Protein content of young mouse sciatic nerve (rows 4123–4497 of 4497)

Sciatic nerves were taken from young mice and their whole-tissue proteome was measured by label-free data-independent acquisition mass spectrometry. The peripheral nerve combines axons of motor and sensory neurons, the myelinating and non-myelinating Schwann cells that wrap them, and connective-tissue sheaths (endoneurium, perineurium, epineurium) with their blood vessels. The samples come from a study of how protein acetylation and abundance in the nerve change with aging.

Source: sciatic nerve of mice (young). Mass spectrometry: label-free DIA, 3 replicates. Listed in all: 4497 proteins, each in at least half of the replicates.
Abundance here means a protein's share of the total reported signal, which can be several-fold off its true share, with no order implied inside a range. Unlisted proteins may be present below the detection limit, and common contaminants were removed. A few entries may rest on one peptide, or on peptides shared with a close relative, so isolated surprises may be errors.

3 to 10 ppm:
Gene	Protein
Aagab	Alpha- and gamma-adaptin-binding protein p34
Acp3	Prostatic acid phosphatase
Actn2	Alpha-actinin-2
Adam11	Disintegrin and metalloproteinase domain-containing protein 11
Adnp	Activity-dependent neuroprotector homeobox protein
Agpat2	1-acyl-sn-glycerol-3-phosphate acyltransferase beta
Aldh16a1	Aldehyde dehydrogenase family 16 member A1
Aldh1b1	Aldehyde dehydrogenase X, mitochondrial
Aldh8a1	2-aminomuconic semialdehyde dehydrogenase
Anapc1	Anaphase-promoting complex subunit 1
Ankrd49	Ankyrin repeat domain-containing protein 49
Ano8	Anoctamin-8
Antxr2	Anthrax toxin receptor 2
Arhgef2	Rho guanine nucleotide exchange factor 2
Armc10	Armadillo repeat-containing protein 10
Armc8	Armadillo repeat-containing protein 8
Armcx2	Armadillo repeat-containing X-linked protein 2
Ate1	Arginyl-tRNA--protein transferase 1
Baiap2l1	BAR/IMD domain-containing adapter protein 2-like 1
Becn1	Beclin-1
Bzw2	eIF5-mimic protein 1
Ccdc32	Coiled-coil domain-containing protein 32
Cetn3	Centrin-3
Chchd5	Coiled-coil-helix-coiled-coil-helix domain-containing protein 5
Chid1	Chitinase domain-containing protein 1
Cma1	Chymase
Commd1	COMM domain-containing protein 1
Coro6	Coronin-6
Cpne4	Copine-4
Crabp1	Cellular retinoic acid-binding protein 1
Crot	Peroxisomal carnitine O-octanoyltransferase
Crybb3	Beta-crystallin B3
Csnk1g3	Casein kinase I isoform gamma-3
Cul4b	Cullin-4B
Cyb5d2	Neuferricin
Dcun1d2	DCN1-like protein 2
Depdc7	DEP domain-containing protein 7
Dusp22	Dual specificity protein phosphatase 22
Dzank1	Double zinc ribbon and ankyrin repeat-containing protein 1
Ebf2/Ebf1	Transcription factor COE2
Ebna1bp2	Probable rRNA-processing protein EBP2
Eefsec	Selenocysteine-specific elongation factor
Egflam	Pikachurin
Eif2b5	Translation initiation factor eIF2B subunit epsilon
Eif4ebp2	Eukaryotic translation initiation factor 4E-binding protein 2
Eif5b	Eukaryotic translation initiation factor 5B
Elp1	Elongator complex protein 1
Emb	Embigin
Epha2	Ephrin type-A receptor 2
Epm2aip1	EPM2A-interacting protein 1
Eppk1	Epiplakin
Eps8	Epidermal growth factor receptor kinase substrate 8
F11r	Junctional adhesion molecule A
Fam120c	Constitutive coactivator of PPAR-gamma-like protein 2
Fchsd1	F-BAR and double SH3 domains protein 1
Fermt3	Fermitin family homolog 3
Fn3k	Fructosamine-3-kinase
Focad	Focadhesin
Frmd4a	FERM domain-containing protein 4A
Gabbr1	Gamma-aminobutyric acid type B receptor subunit 1
Gapvd1	GTPase-activating protein and VPS9 domain-containing protein 1
Gas6	Growth arrest-specific protein 6
Gatad2a	Transcriptional repressor p66 alpha
Gbp2	Guanylate-binding protein 2
Get4	Golgi to ER traffic protein 4 homolog
Gfm2	Ribosome-releasing factor 2, mitochondrial
Ggt7	Glutathione hydrolase 7
Gigyf1	GRB10-interacting GYF protein 1
Glmn	Glomulin
Golga4	Golgin subfamily A member 4
Gpc3	Glypican-3
Gpr107	Protein GPR107
Gtf2f1	General transcription factor IIF subunit 1
Gucy1a1	Guanylate cyclase soluble subunit alpha-1
Hace1	E3 ubiquitin-protein ligase HACE1
Hal	Histidine ammonia-lyase
Hecw1	E3 ubiquitin-protein ligase HECW1
Hivep2	Transcription factor HIVEP2
Hk2	Hexokinase-2
Hoga1	4-hydroxy-2-oxoglutarate aldolase, mitochondrial
Homer3	Homer protein homolog 3
Hsdl1	Inactive hydroxysteroid dehydrogenase-like protein 1
Hspb2	Heat shock protein beta-2
Hspb7	Heat shock protein beta-7
Htatsf1	17S U2 SnRNP complex component HTATSF1
Htt	Huntingtin
Ift27	Intraflagellar transport protein 27 homolog
Iglc2	Ig lambda-2 chain C region
Itgam	Integrin alpha-M
Itpk1	Inositol-tetrakisphosphate 1-kinase
Kazn	Kazrin
Kifap3	Kinesin-associated protein 3
Krt18	Keratin, type I cytoskeletal 18
L2hgdh	L-2-hydroxyglutarate dehydrogenase, mitochondrial
Lad1	Ladinin-1
Lage3	EKC/KEOPS complex subunit Lage3
Larp7	La-related protein 7
Leprot	Leptin receptor gene-related protein
Leprotl1	Leptin receptor overlapping transcript-like 1
Manba	Beta-mannosidase
Map4k4	Mitogen-activated protein kinase kinase kinase kinase 4
Mapk8ip1	C-Jun-amino-terminal kinase-interacting protein 1
Mast1	Microtubule-associated serine/threonine-protein kinase 1
Mast2/Mast4	Microtubule-associated serine/threonine-protein kinase 2
Mcmbp	Mini-chromosome maintenance complex-binding protein
Mcur1	Mitochondrial calcium uniporter regulator 1
Mef2a/Mef2d/Mef2c	Myocyte-specific enhancer factor 2A
Mia3	Transport and Golgi organization protein 1 homolog
Moxd1	DBH-like monooxygenase protein 1
Mrps18b	Small ribosomal subunit protein mS40
Mthfd2l	Bifunctional methylenetetrahydrofolate dehydrogenase/cyclohydrolase 2, mitochondrial
Mtnd5	NADH-ubiquinone oxidoreductase chain 5
Myo9b	Unconventional myosin-IXb
Myoz1	Myozenin-1
Ncf2	Neutrophil cytosol factor 2
Nelfe	Negative elongation factor E
Npr3	Atrial natriuretic peptide receptor 3
Nr2f2	COUP transcription factor 2
Ntpcr	Cancer-related nucleoside-triphosphatase homolog
Nudt7	Peroxisomal coenzyme A diphosphatase NUDT7
Nup155	Nuclear pore complex protein Nup155
Nyap2	Neuronal tyrosine-phosphorylated phosphoinositide-3-kinase adapter 2
Osbpl8	Oxysterol-binding protein-related protein 8
Osbpl9	Oxysterol-binding protein-related protein 9
P01644	Ig kappa chain V-V region HP R16.7
P01665	Ig kappa chain V-III region PC 7043
P01680	Ig kappa chain V-IV region S107B
Pank4	4'-phosphopantetheine phosphatase
Pde1a	Dual specificity calcium/calmodulin-dependent 3',5'-cyclic nucleotide phosphodiesterase 1A
Pdgfra	Platelet-derived growth factor receptor alpha
Peak1	Inactive tyrosine-protein kinase PEAK1
Phyhip	Phytanoyl-CoA hydroxylase-interacting protein
Pi4ka	Phosphatidylinositol 4-kinase alpha
Pla2g7	Platelet-activating factor acetylhydrolase
Plcl1	Inactive phospholipase C-like protein 1
Plvap	Plasmalemma vesicle-associated protein
Pml	Protein PML
Ppp1r13l	RelA-associated inhibitor
Prex2	Phosphatidylinositol 3,4,5-trisphosphate-dependent Rac exchanger 2 protein
Prkag1	5'-AMP-activated protein kinase subunit gamma-1
Psmb10	Proteasome subunit beta type-10
Ptpn12	Tyrosine-protein phosphatase non-receptor type 12
Q5EBG8	Uncharacterized protein C1orf50 homolog
Rab9a	Ras-related protein Rab-9A
Rabepk	Rab9 effector protein with kelch motifs
Ranbp2	E3 SUMO-protein ligase RanBP2
Ranbp3	Ran-binding protein 3
Rasip1	Ras-interacting protein 1
Rcbtb1	RCC1 and BTB domain-containing protein 1
Rere	Arginine-glutamic acid dipeptide repeats protein
Retreg1	Reticulophagy regulator 1
Ring1	E3 ubiquitin-protein ligase RING1
Ripk2	Receptor-interacting serine/threonine-protein kinase 2
Rnmt	mRNA cap guanine-N(7) methyltransferase
Rp2	Protein XRP2
Rpia	Ribose-5-phosphate isomerase
Rprd1a	Regulation of nuclear pre-mRNA domain-containing protein 1A
Rprd2	Regulation of nuclear pre-mRNA domain-containing protein 2
Scd1	Acyl-CoA desaturase 1
Scube1	Signal peptide, CUB and EGF-like domain-containing protein 1
Scyl1	N-terminal kinase-like protein
Sdf2	Stromal cell-derived factor 2
Setd3	Actin-histidine N-methyltransferase
Sfxn2	Sideroflexin-2
Sh3gl3	Endophilin-A3
Sh3tc2	SH3 domain and tetratricopeptide repeat-containing protein 2
Shisa4	Protein shisa-4
Siae	Sialate O-acetylesterase
Sipa1	Signal-induced proliferation-associated protein 1
Slc30a1	Proton-coupled zinc antiporter SLC30A1
Slc43a2	Large neutral amino acids transporter small subunit 4
Slc5a3	Sodium/myo-inositol cotransporter
Slc6a1	Sodium- and chloride-dependent GABA transporter 1
Slirp	SRA stem-loop-interacting RNA-binding protein, mitochondrial
Spag7	Sperm-associated antigen 7
Spin1	Spindlin-1
Sptlc2	Serine palmitoyltransferase 2
Srek1	Splicing regulatory glutamine/lysine-rich protein 1
Srgap3	SLIT-ROBO Rho GTPase-activating protein 3
Stau1	Double-stranded RNA-binding protein Staufen homolog 1
Steep1	STING ER exit protein
Sting1	Stimulator of interferon genes protein
Stx1a	Syntaxin-1A
Stxbp4	Syntaxin-binding protein 4
Taok3	Serine/threonine-protein kinase TAO3
Tceal5	Transcription elongation factor A protein-like 5
Tecpr1	Tectonin beta-propeller repeat-containing protein 1
Tes	Testin
Thnsl2	Threonine synthase-like 2
Tmcc1	Transmembrane and coiled-coil domains protein 1
Tmed8	Protein TMED8
Tmem41b	Transmembrane protein 41B
Tmf1	TATA element modulatory factor
Tnnc1	Troponin C, slow skeletal and cardiac muscles
Tnrc6b	Trinucleotide repeat-containing gene 6B protein
Tpgs1	Tubulin polyglutamylase complex subunit 1
Tsc2	Tuberin
Tspan14	Tetraspanin-14
Twsg1	Twisted gastrulation protein homolog 1
Txndc15	Thioredoxin domain-containing protein 15
Txndc9	Thioredoxin domain-containing protein 9
Txnl4a	Thioredoxin-like protein 4A
Unc93b1	Protein unc-93 homolog B1
Vps33b	Vacuolar protein sorting-associated protein 33B
Vwf	von Willebrand factor
Wdfy2	WD repeat and FYVE domain-containing protein 2
Ythdf1	YTH domain-containing family protein 1
Zc3h4	Zinc finger CCCH domain-containing protein 4
Zdhhc5	Palmitoyltransferase ZDHHC5
Zfyve1	Zinc finger FYVE domain-containing protein 1
Zhx2	Zinc fingers and homeoboxes protein 2
Znf143	Zinc finger protein 143
Znf22	Zinc finger protein 22
Znf326	DBIRD complex subunit ZNF326
Znf598	E3 ubiquitin-protein ligase ZNF598
Znf703/Znf503	Zinc finger protein 703

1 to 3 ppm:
Symbol	Name
Acbd5	Acyl-CoA-binding domain-containing protein 5
Aftph	Aftiphilin
Agtpbp1	Cytosolic carboxypeptidase 1
Agtrap	Type-1 angiotensin II receptor-associated protein
Ajuba	LIM domain-containing protein ajuba
Arhgdig	Rho GDP-dissociation inhibitor 3
Atp5mc2/Atp5mc3/Atp5mc1	ATP synthase F(0) complex subunit C2, mitochondrial
Auts2	Autism susceptibility gene 2 protein homolog
Bcap29	B-cell receptor-associated protein 29
Calcb	Calcitonin gene-related peptide 2
Camsap2	Calmodulin-regulated spectrin-associated protein 2
Carm1	Histone-arginine methyltransferase CARM1
Casp7	Caspase-7
Ccdc85c	Coiled-coil domain-containing protein 85C
Cdc123	Translation initiation factor eIF2 assembly protein
Cdc16	Cell division cycle protein 16 homolog
Cdk4	Cyclin-dependent kinase 4
Cdkn2aip	CDKN2A-interacting protein
Ces2e/Ces2a	Pyrethroid hydrolase Ces2e
Chga	Chromogranin-A
Chtop	Chromatin target of PRMT1 protein
Clip3	CAP-Gly domain-containing linker protein 3
Cnot4	CCR4-NOT transcription complex subunit 4
Coa6	Cytochrome c oxidase assembly factor 6 homolog
Cog3	Conserved oligomeric Golgi complex subunit 3
Cpq	Carboxypeptidase Q
Cript	Cysteine-rich PDZ-binding protein
Cys1	Cystin-1
Daglb	Diacylglycerol lipase-beta
Dnase1l1	Deoxyribonuclease-1-like 1
Dnase2	Deoxyribonuclease-2-alpha
Ecm2	Extracellular matrix protein 2
Ehhadh	Peroxisomal bifunctional enzyme
Emp2	Epithelial membrane protein 2
Ep300/Crebbp	Histone acetyltransferase p300
Epx	Eosinophil peroxidase
Evc	EvC complex member EVC
Evi5	Ecotropic viral integration site 5 protein
Fabp7	Fatty acid-binding protein, brain
Fam50a	Protein FAM50A
Fbxo3	F-box only protein 3
Flvcr2	Choline/ethanolamine transporter FLVCR2
Fmnl3	Formin-like protein 3
Fst	Follistatin
Fxyd3	FXYD domain-containing ion transport regulator 3
Gfap	Glial fibrillary acidic protein
Golga2	Golgin subfamily A member 2
Ighv3-6	Ig heavy chain V region 3-6
Ikbkb	Inhibitor of nuclear factor kappa-B kinase subunit beta
Ilf3	Interleukin enhancer-binding factor 3
Itpka	Inositol-trisphosphate 3-kinase A
Kctd15	BTB/POZ domain-containing protein KCTD15
Kif1c	Kinesin-like protein KIF1C
Lcn2	Neutrophil gelatinase-associated lipocalin
Lig3	DNA ligase 3
Mapda	N6-Methyl-AMP deaminase
Mapk12	Mitogen-activated protein kinase 12
Mink1	Misshapen-like kinase 1
Mnat1	CDK-activating kinase assembly factor MAT1
Mrpl3	Large ribosomal subunit protein uL3m
Mybph	Myosin-binding protein H
Myo9a	Unconventional myosin-IXa
Myot	Myotilin
Nbea	Neurobeachin
Otud4	OTU domain-containing protein 4
P01629	Ig kappa chain V-II region 2S1.3
P01630	Ig kappa chain V-II region 7S34.1
P01671	Ig kappa chain V-III region PC 7175
P01746	Ig heavy chain V region 93G7
P03976	Ig kappa chain V-II region 17S29.1
P04940	Ig kappa chain V-VI region NQ2-17.4.1
P18524	Ig heavy chain V region RF
Pank3	Pantothenate kinase 3
Pdcl	Phosducin-like protein
Pecam1	Platelet endothelial cell adhesion molecule
Phyhd1	Phytanoyl-CoA dioxygenase domain-containing protein 1
Pik3r2	Phosphatidylinositol 3-kinase regulatory subunit beta
Pja1	E3 ubiquitin-protein ligase Praja-1
Pnpla8	Calcium-independent phospholipase A2-gamma
Polr2h	DNA-directed RNA polymerases I, II, and III subunit RPABC3
Prpf40b	Pre-mRNA-processing factor 40 homolog B
Pstpip1	Proline-serine-threonine phosphatase-interacting protein 1
Rchy1	RING finger and CHY zinc finger domain-containing protein 1
Retnlg	Resistin-like gamma
Ripor1	Rho family-interacting cell polarization regulator 1
RO60	RNA-binding protein Ro60
Rtf2	Replication termination factor 2
S100a11	Protein S100-A11
Safb2	Scaffold attachment factor B2
Samd14	Sterile alpha motif domain-containing protein 14
Septin4	Septin-4
Shfl	Shiftless antiviral inhibitor of ribosomal frameshifting protein homolog
Siglec1	Sialoadhesin
Slc36a1	Proton-coupled amino acid transporter 1
Snrk	SNF-related serine/threonine-protein kinase
Sp1	Transcription factor Sp1
Sp100	Nuclear autoantigen Sp-100
Spats2	Spermatogenesis-associated serine-rich protein 2
Spp1	Osteopontin
Srfbp1	Serum response factor-binding protein 1
Stard13	StAR-related lipid transfer protein 13
Stat5a	Signal transducer and activator of transcription 5A
Stk25	Serine/threonine-protein kinase 25
Syne1	Nesprin-1
Synpo	Synaptopodin
Synpo2	Synaptopodin-2
Tbc1d7	TBC1 domain family member 7
Tceal3	Transcription elongation factor A protein-like 3
Tmem233	Transmembrane protein 233
Tnni1	Troponin I, slow skeletal muscle
Tomm6	Mitochondrial import receptor subunit TOM6 homolog
Trak1	Trafficking kinesin-binding protein 1
Tubal3	Tubulin alpha chain-like 3
Txlng	Gamma-taxilin
Ube2q1	Ubiquitin-conjugating enzyme E2 Q1
Ubtf	Nucleolar transcription factor 1
Unk	RING finger protein unkempt homolog
Usf2	Upstream stimulatory factor 2
Usp19	Ubiquitin carboxyl-terminal hydrolase 19
Vcam1	Vascular cell adhesion protein 1
Wwc2	Protein WWC2
Xiap	E3 ubiquitin-protein ligase XIAP
Xirp1	Xin actin-binding repeat-containing protein 1
Yaf2	YY1-associated factor 2
Zc3h11a	Zinc finger CCCH domain-containing protein 11A
Zeb2	Zinc finger E-box-binding homeobox 2
Znhit2	Zinc finger HIT domain-containing protein 2

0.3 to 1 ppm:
Gene or accession	Protein
Angel2	Protein angel homolog 2
Arhgap26	Rho GTPase-activating protein 26
Atrx	Transcriptional regulator ATRX
Csrp3	Cysteine and glycine-rich protein 3
Dnaaf9	Dynein axonemal assembly factor 9
H2ax	Histone H2AX
Hbb-y	Hemoglobin subunit epsilon-Y2
Hmga2	High mobility group protein HMGI-C
Ighv1-61	Ig heavy chain V region 3
Ighv1-84	Immunoglobulin heavy variable 1-84
Igkv9-120	Immunoglobulin kappa chain variable 9-120
Mdm4	Protein Mdm4
Nexn	Nexilin
P01654	Ig kappa chain V-III region PC 2880/PC 1229
Pak4	Serine/threonine-protein kinase PAK 4
Pih1d1	PIH1 domain-containing protein 1
Q9D9H8	Mitochondrial protein C2orf69 homolog
Snrpe	Small nuclear ribonucleoprotein E
Srp14	Signal recognition particle 14 kDa protein
Znf276	Zinc finger protein 276

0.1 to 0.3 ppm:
Id	Protein name
Igf2bp1	Insulin-like growth factor 2 mRNA-binding protein 1
Igh-VJ558	Ig heavy chain V region 108A
Lsm5	U6 snRNA-associated Sm-like protein LSm5
Ltf	Lactotransferrin
Luc7l3	Luc7-like protein 3
Map7	Ensconsin
Mcm3	DNA replication licensing factor MCM3
P01636	Ig kappa chain V-V region MOPC 149
P03977	Ig kappa chain V-III region 50S10.1
P18525	Ig heavy chain V region 5-84
Sar1a	Small COPII coat GTPase SAR1A

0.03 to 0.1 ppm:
Gene name	Protein name
Rfc4	Replication factor C subunit 4